**3-Dehydrodeoxycholic acid**

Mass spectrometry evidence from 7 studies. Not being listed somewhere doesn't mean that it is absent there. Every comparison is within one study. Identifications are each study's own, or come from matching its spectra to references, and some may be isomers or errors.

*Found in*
colon contents (Mus musculus) — 2 studies
cecal contents (Mus musculus) — 2 studies
cecum (Mus musculus) — 1 study
colon mucosa (Mus musculus) — 1 study
mid small intestine contents (Mus musculus) — 1 study
distal small intestine contents (Mus musculus) — 1 study
rumen fluid (Ovis aries) — 1 study
blood plasma (Rattus norvegicus) — 1 study

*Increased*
restraint stress (collected 45 min later) vs naive — caecal contents of adult male conventional C57BL/6J mice — 1.6× (n=7)
week 4 vs week 1 after diagnosis — stool of people with primary Clostridioides difficile infection — 1.7× (n=36)

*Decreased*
amoxicillin vs vehicle — luminal contents of the cecum of C57BL/6 mice — 690× (n=6)
amoxicillin vs vehicle — luminal contents of the colon of C57BL/6 mice — 480× (n=5)
amoxicillin vs vehicle — luminal contents of the distal small intestine of C57BL/6 mice — 61× (n=6)
amoxicillin vs vehicle — luminal contents of the mid small intestine of C57BL/6 mice — 110× (n=6)
amoxicillin vs vehicle — luminal contents of the proximal small intestine of C57BL/6 mice — 65× (n=6)
amoxicillin vs vehicle — luminal contents of the stomach of C57BL/6 mice — 8.6× (n=6)